Haloacid dehalogenase-like hydrolase domain-containing protein 3 (Hdhd3), Mesocricetus auratus [A0A1U7QXK1]

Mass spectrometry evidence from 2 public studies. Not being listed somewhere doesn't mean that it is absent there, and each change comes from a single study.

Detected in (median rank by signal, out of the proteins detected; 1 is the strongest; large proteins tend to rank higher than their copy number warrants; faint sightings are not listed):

  inferior colliculus	#1900 of 5000 (1 study)
  BHK-21 cells	#4500 of 7000 (1 study)

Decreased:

  hamster BHK-21 fibroblast cells | 4 °C cold exposure vs 37 °C | 1.6x (n=4)